Title: Homo sapiens STX12 Syntaxin-12 (entries 1 to 255 of 1021)

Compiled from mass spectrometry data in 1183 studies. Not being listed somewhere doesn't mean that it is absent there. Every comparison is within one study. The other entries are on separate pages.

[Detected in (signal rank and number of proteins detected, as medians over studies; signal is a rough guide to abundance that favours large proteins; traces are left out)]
• iPSC-derived macrophages; #430 of 4500 (4 studies, 150 to 780)
• cardiac endothelial cells; #600 of 8400 (1 study)
• blood outgrowth endothelial cells; #630 of 8300 (1 study)
• lung endothelial cells; #640 of 8500 (1 study)
• iPSC-derived endothelial cells; #580 of 6700 (1 study)
• kidney endothelial cells; #660 of 8500 (1 study)
• chorionic villus; #190 of 680 (1 study)
• endothelial colony forming cells; #710 of 8300 (1 study)
• iPSC-derived dopaminergic neurons; #770 of 8800 (1 study)
• liver endothelial cells; #770 of 8400 (1 study)
• brain endothelial cells; #840 of 8500 (1 study)
• hepatic stellate cells; #730 of 6400 (1 study)
• skin organoid epidermis; #800 of 7100 (1 study)
• tumor-associated macrophages; #670 of 4700 (2 studies, 440 to 900)
• hippocampal graft (Homo sapiens with Mus musculus); #860 of 7600 (1 study)
• QH cells; #590 of 3500 (1 study)
• iPSC-derived midbrain dopaminergic neurons; #830 of 6800 (2 studies, 480 to 1200)
• microglia; #860 of 7200 (1 study)
• hTERT-BJ-5ta fibroblasts; #500 of 2300 (1 study)
• monocyte-derived macrophages; #650 of 3900 (10 studies, middle half 510 to 920)
• gingival fibroblasts (Homo sapiens with Human alphaherpesvirus 1); #770 of 5200 (1 study)
• aortic endothelial cells; #850 of 6100 (2 studies, 660 to 1000)
• intestine; #510 of 2200 (1 study)
• hCMEC/D3 cells; #810 of 5500 (2 studies, 340 to 1300)
• cholangiocytes; #950 of 7500 (1 study)
• temporal cortex; #760 of 4800 (2 studies, 660 to 860)
• bronchoalveolar lavage fluid; #760 of 4600 (1 study)
• BJ fibroblasts; #570 of 2500 (1 study)
• glioblastoma tumor; #640 of 3100 (1 study)
• bone marrow mesenchymal stromal cells; #810 of 4800 (2 studies, 510 to 1100)
• aortic valve; #750 of 3800 (1 study)
• pheochromocytoma cells; #730 of 3600 (1 study)
• coronary artery smooth muscle cells; #730 of 3600 (2 studies, 710 to 740)
• premotor cortex; #750 of 3700 (1 study)
• medulla oblongata; #670 of 2900 (1 study)
• hepatocyte-like cells; #730 of 3300 (1 study)
• CA1 region of hippocampus; #940 of 5300 (1 study)
• dermal fibroblasts; #940 of 5300 (10 studies, middle half 670 to 1400)
• intestinal organoid monolayers (Homo sapiens with microbial community); #1000 of 6300 (1 study)
• IMR-90 cells; #1100 of 7500 (1 study)
• pericytes (Homo sapiens with Human immunodeficiency virus 1 with Severe acute respiratory syndrome coronavirus 2); #1100 of 6500 (1 study)
• synovial fibroblasts; #840 of 4100 (2 studies, 450 to 1200)
• cardiac fibroblasts; #750 of 3200 (2 studies, 550 to 940)
• blastocyst; #1000 of 5800 (1 study)
• stratum corneum; #790 of 3500 (1 study)
• iPSC-derived cortical neurons; #990 of 5500 (2 studies, 980 to 990)
• HUVEC; #1100 of 6300 (6 studies, 450 to 1600)
• thyroid; #610 of 2100 (2 studies, 540 to 680)
• temporal lobe; #830 of 3800 (1 study)
• U-87 MG cells; #980 of 5200 (4 studies, 690 to 2600)
• astrocytes (Homo sapiens with Severe acute respiratory syndrome coronavirus 2); #1000 of 5600 (1 study)
• brown adipocytes; #750 of 3100 (1 study)
• pericytes (Homo sapiens with Severe acute respiratory syndrome coronavirus 2); #1100 of 6500 (1 study)
• substantia nigra; #960 of 4800 (3 studies, 800 to 960)
• placenta; #700 of 2500 (1 study)
• induced hepatocytes; #1100 of 5900 (1 study)
• HEK293A cells; #930 of 4400 (1 study)
• SaOS-2 cells; #1200 of 7000 (1 study)
• entorhinal cortex; #980 of 4800 (1 study)
• LGG275 astrocytoma cells; #1000 of 5300 (1 study)
• astrocytes (Homo sapiens with Human immunodeficiency virus 1 with Severe acute respiratory syndrome coronavirus 2); #1100 of 5600 (1 study)
• WI-38 cells; #730 of 2500 (1 study)
• parietal cortex; #890 of 3700 (1 study)
• perirhinal cortex; #1000 of 4900 (1 study)
• bile duct; #1000 of 4600 (1 study)
• medulloblastoma tumor; #1400 of 8300 (1 study)
• dermal lymphatic endothelial cells; #1000 of 4600 (1 study)
• olfactory neuroepithelial cells; #830 of 2900 (1 study)
• osteoblasts; #1300 of 7100 (1 study)
• mature monocyte-derived dendritic cells (Homo sapiens with human herpesvirus 1); #950 of 3800 (1 study)
• thyroid gland; #980 of 4000 (3 studies, 640 to 1700)
• cortical organoids; #1100 of 4900 (4 studies, 750 to 1900)
• mature monocyte-derived dendritic cells; #970 of 3800 (1 study)
• mesenchymal stem cells; #1100 of 4800 (4 studies, 660 to 1700)
• Huh7 xenograft tumor (Homo sapiens with Mus musculus); #1100 of 4400 (1 study)
• induced neurons; #1200 of 5900 (5 studies, 720 to 3400)
• mature monocyte-derived dendritic cells (Homo sapiens with human herpesvirus 2); #1000 of 3800 (1 study)
• subcutaneous adipose tissue; #760 of 2200 (3 studies, 720 to 1300)
• testis; #1000 of 3900 (2 studies, 960 to 1100)
• cerebral cortex; #1200 of 5500 (5 studies, 810 to 1800)
• monocyte-derived mature dendritic cells; #1000 of 3900 (1 study)
• midbrain organoids; #1100 of 4400 (2 studies, 410 to 1700)
• placenta barrier model; #1400 of 7000 (1 study)
• brain microvascular endothelial cells; #1100 of 4900 (5 studies, 740 to 1300)
• SU.86.86 cells; #1500 of 7900 (1 study)
• spleen; #940 of 3200 (1 study)
• monocyte-derived mature dendritic cells (Homo sapiens with Human alphaherpesvirus 2); #1000 of 3900 (1 study)
• podocytes; #860 of 2700 (2 studies, 850 to 870)
• Hs 578T cells; #1300 of 5800 (1 study)
• liver sinusoidal endothelial cells; #1400 of 6800 (1 study)
• high-grade glioma; #980 of 3500 (2 studies, 930 to 1000)
• CHLA-266 cells; #880 of 2700 (1 study)
• medulloblastoma; #1500 of 7700 (2 studies, 1300 to 1600)
• carotid artery; #790 of 2200 (1 study)
• monocyte-derived mature dendritic cells (Homo sapiens with Human alphaherpesvirus 1); #1100 of 3900 (1 study)
• brain; #1100 of 4500 (4 studies, 940 to 1300)
• BT-549 cells; #1400 of 7000 (3 studies, 1000 to 1900)
• KURAMOCHI cells; #1200 of 5100 (1 study)
• HEK293T cells (Homo sapiens with Severe acute respiratory syndrome coronavirus 2); #1200 of 5200 (1 study)
• iPSC-derived astrocytes; #1400 of 6800 (4 studies, 550 to 2100)
• synovial membrane; #1400 of 7000 (1 study)
• Ewing sarcoma cells; #1500 of 7300 (1 study)
• astrocytes; #1200 of 4800 (2 studies, 1000 to 1400)
• Flp-In 293 cells; #1500 of 7700 (1 study)
• OVCAR-8 cells; #1400 of 6000 (3 studies, 730 to 2400)
• adipose-derived stem cells; #980 of 3100 (1 study)
• bone marrow mesenchymal stem cells; #1100 of 4000 (3 studies, 280 to 2100)
• 3D bone model; #1000 of 3300 (1 study)
• lung microvascular endothelial cells; #1200 of 4600 (1 study)
• brainstem; #1100 of 4000 (1 study)
• N/TERT-1 keratinocytes; #1500 of 6900 (1 study)
• proximal tubular epithelial cells; #1400 of 6400 (1 study)
• liver metastasis; #1500 of 7000 (1 study)
• valve interstitial cells; #1600 of 7600 (1 study)
• amniotic fluid cells; #940 of 2700 (1 study)
• differentiated neurons; #1000 of 3200 (1 study)
• SK-N-SH cells (Homo sapiens with Severe acute respiratory syndrome coronavirus 2); #1200 of 4600 (1 study)
• occipital cortex; #1100 of 3800 (1 study)
• HFF-1 cells (Homo sapiens with Human betaherpesvirus 5); #1300 of 5100 (1 study)
• dorsolateral prefrontal cortex; #970 of 2800 (1 study)
• frontal cortex; #1100 of 3700 (5 studies, 880 to 1400)
• mitral valve; #1000 of 3000 (1 study)
• bronchial epithelial cells (Homo sapiens with Severe acute respiratory syndrome-related coronavirus); #1400 of 5400 (1 study)
• Huh7 cells (Homo sapiens with Dengue virus); #790 of 1800 (1 study)
• jejunal enterocytes; #1500 of 6200 (1 study)
• HMy2.C1R cells; #1600 of 7700 (1 study)
• BeWo b30 cells; #1200 of 4000 (1 study)
• blood serum; #680 of 1300 (1 study)
• infrarenal aorta; #900 of 2300 (1 study)
• MCF7-TR cells; #670 of 1300 (1 study)
• patient-derived glioblastoma cells; #1200 of 4100 (1 study)
• Tig120 fibroblasts; #1100 of 3500 (1 study)
• cerebellum; #1200 of 3700 (5 studies, 670 to 2000)
• hippocampus; #1200 of 4100 (4 studies, 530 to 1300)
• iPSC-derived neural cells; #1700 of 8300 (1 study)
• melanoma tumor; #980 of 2700 (1 study)
• adrenal gland; #1500 of 6300 (3 studies, 660 to 1700)
• amygdala; #780 of 1700 (1 study)
• pluripotent stem cell-derived neurons; #1200 of 4100 (1 study)
• neuroblastoma cells; #540 of 800 (1 study)
• COR-L24 cells; #1800 of 8500 (1 study)
• motor cortex; #1100 of 3000 (1 study)
• AC16 cells; #1500 of 6500 (2 studies, 1200 to 1900)
• esophagus; #1500 of 5800 (3 studies, 1400 to 3000)
• umbilical vein endothelial cells; #1400 of 5400 (5 studies, 840 to 1800)
• SCC-25 cells; #1100 of 3300 (1 study)
• white matter; #1200 of 3600 (3 studies, 840 to 1300)
• THP-1 macrophages; #1300 of 4800 (8 studies, middle half 1000 to 1500)
• bone marrow stromal cells; #1000 of 2800 (2 studies, 620 to 1400)
• LPS141 cells; #1600 of 6600 (1 study)
• craniopharyngioma; #1200 of 3600 (1 study)
• glioblastoma cells; #1200 of 3600 (7 studies, 550 to 3600)
• frontal lobe; #1100 of 3000 (1 study)
• placental villi (Homo sapiens with Zika virus); #1100 of 3200 (1 study)
• H1975 cells; #1100 of 3000 (1 study)
• cancer-associated fibroblasts; #1600 of 6700 (2 studies, 760 to 2400)
• granulosa cells; #1200 of 4000 (4 studies, 370 to 1500)
• BT40 cells; #1300 of 4600 (1 study)
• bronchial epithelial cells (Homo sapiens with Severe acute respiratory syndrome coronavirus 2); #1400 of 5400 (1 study)
• neurons; #1500 of 5800 (1 study)
• pericytes; #1600 of 6500 (1 study)
• H441 cells; #1700 of 7600 (3 studies, 640 to 2000)
• ReN-derived astrocytes; #950 of 2300 (1 study)
• cerebral organoids; #1500 of 5700 (8 studies, middle half 1100 to 1700)
• RCC4 cells; #1600 of 6300 (1 study)
• Expi293F cells; #1200 of 3400 (1 study)
• iPSC-derived astrocytes (Homo sapiens with JC polyomavirus); #1700 of 7600 (1 study)
• endometrium; #1200 of 4000 (1 study)
• SNU-387 cells; #1600 of 6300 (2 studies, 1100 to 2000)
• EBC-1 cells; #1400 of 5000 (2 studies, 760 to 2100)
• myotubes; #1200 of 3700 (2 studies, 960 to 1500)
• duodenum; #740 of 1300 (2 studies, 560 to 920)
• coronary artery endothelial cells; #1300 of 3900 (4 studies, 860 to 2300)
• THP-1 cells (Homo sapiens with Mycobacterium marinum); #1100 of 3100 (1 study)
• pancreatic cancer cell lines; #1200 of 3500 (1 study)
• iPSC-derived cardiomyocytes; #1600 of 6100 (6 studies, 1500 to 3600)
• T-REx-293 cells; #1700 of 7100 (2 studies, 1500 to 2000)
• HCT-15 cells; #1600 of 5900 (2 studies, 670 to 2500)
• meibomian gland carcinoma cells; #1300 of 3800 (1 study)
• iPSC-derived neurons; #1700 of 6900 (5 studies, 980 to 1900)
• KYSE-270 cells; #1900 of 8300 (1 study)
• skeletal muscle myotubes; #1200 of 3400 (2 studies, 670 to 1800)
• MD55A3 cells; #1800 of 7700 (1 study)
• cerebellar white matter; #620 of 890 (1 study)
• sperm; #1200 of 3300 (8 studies, middle half 1100 to 1500)
• SK-MEL-2 cells; #1700 of 6600 (1 study)
• HMC3 cells; #1900 of 8100 (2 studies, 1400 to 2300)
• cytotrophoblast progenitor cells; #1100 of 2900 (1 study)
• AC16 cells (Homo sapiens with Severe acute respiratory syndrome coronavirus 2); #1400 of 4400 (1 study)
• iPSC-derived neuronal cells; #1800 of 7600 (1 study)
• intestinal epithelial cell monolayers; #1600 of 5500 (1 study)
• diffuse intrinsic pontine glioma cells; #1100 of 2600 (1 study)
• head and neck squamous cell carcinoma tumor; #2000 of 9200 (1 study)
• pancreatic stroma; #960 of 2000 (1 study)
• brain organoids (Homo sapiens with Oropouche virus); #1600 of 5200 (1 study)
• bone marrow stromal stem cells; #1300 of 3700 (1 study)
• bronchial epithelial cells; #1300 of 3700 (3 studies, 950 to 1600)
• bone marrow mesenchymal progenitor cells; #1300 of 3500 (1 study)
• 1411H cells; #980 of 2100 (1 study)
• cortical neurons; #1000 of 2200 (1 study)
• SK-MEL-28 cells; #1800 of 7000 (2 studies, 1600 to 2000)
• iPSC-derived microglia; #1500 of 4800 (4 studies, 490 to 3300)
• skin fibroblasts; #1400 of 4100 (9 studies, middle half 1100 to 1700)
• lung; #1200 of 3200 (10 studies, middle half 1100 to 1500)
• macrophages; #1300 of 3600 (2 studies, 860 to 1800)
• colon goblet cells; #1800 of 6800 (1 study)
• MRC-5 cells (Homo sapiens with Simian adenovirus Y25 with Severe acute respiratory syndrome coronavirus 2); #1700 of 5900 (1 study)
• THP-1 macrophages (Homo sapiens with Vaccinia virus); #1900 of 7200 (1 study)
• BJ-5ta cells; #1800 of 6400 (1 study)
• 293T cells; #1600 of 5400 (2 studies, 990 to 2200)
• lung tumor; #1500 of 4700 (5 studies, 1300 to 3700)
• NUGC-4 cells; #1100 of 2300 (1 study)
• chorionic villi; #860 of 1500 (1 study)
• meninges; #1200 of 2800 (2 studies, 910 to 1400)
• CaOV3 cells; #1600 of 5000 (1 study)
• teratoma; #1300 of 3400 (1 study)
• organotypic epidermis; #1800 of 6700 (1 study)
• Merkel cell carcinoma xenograft tumor (Homo sapiens with Mus musculus); #2300 of 11000 (1 study)
• circulating osteoprogenitor cells; #1200 of 2900 (1 study)
• OV231 cells; #1900 of 7200 (1 study)
• HMEC-1 cells; #1300 of 3300 (1 study)
• glomeruli; #1400 of 3800 (2 studies, 940 to 1800)
• breast; #1700 of 5900 (3 studies, 1300 to 2000)
• OE33 cells; #1400 of 3700 (1 study)
• HEK293T cells; #1600 of 5400 (44 studies, middle half 1200 to 2200)
• retinal pigment epithelium; #1900 of 7100 (1 study)
• trophectoderm stem cells; #1200 of 3000 (1 study)
• RD cells; #2000 of 7700 (2 studies, 1900 to 2100)
• stem cell-derived islets; #1600 of 4700 (1 study)
• epidermis; #1000 of 2100 (2 studies, 780 to 1300)
• breast cell lines; #1100 of 2300 (1 study)
• HFF-1 cells; #1600 of 4700 (4 studies, 860 to 1700)
• MRC-5 cells; #1600 of 4700 (2 studies, 1500 to 1600)
• colon; #1500 of 4400 (7 studies, 680 to 1800)
• KGN cells; #1500 of 4100 (3 studies, 910 to 2100)
• pancreatic islets; #1600 of 4700 (3 studies, 840 to 2500)
• Huh7 cells (Homo sapiens with Zika virus); #980 of 1800 (1 study)
• SK-N-BE(2)-C cells; #1600 of 4700 (1 study)
• placental villi; #1300 of 3200 (1 study)
• melanoma; #2000 of 7300 (3 studies, 1300 to 2400)
• nasal mucosa; #1500 of 4000 (1 study)
• olfactory bulb; #1300 of 3000 (2 studies, 1200 to 1400)
• double-positive cells; #1800 of 5800 (1 study)
• HEK293 Flp-In cells; #2100 of 8400 (1 study)
• LNCaP cells; #1800 of 6000 (7 studies, 910 to 3000)
• Huh7 cells (Homo sapiens with Poliovirus); #990 of 1800 (1 study)
• lung alveoli; #960 of 1700 (1 study)
• BLM cells; #2100 of 7700 (1 study)
• Calu-3 cells; #2000 of 7400 (2 studies, 1800 to 2300)
• NCI-H23 cells; #1800 of 6100 (2 studies, 1400 to 2300)
• hepatic progenitor cells; #1400 of 3400 (1 study)
• iris; #1200 of 2800 (1 study)
• LP-1 cells; #2100 of 8100 (1 study)
• carotid atherosclerotic plaque; #1300 of 3000 (2 studies, 910 to 1700)
• kidney tubular epithelial cells; #2300 of 9200 (1 study)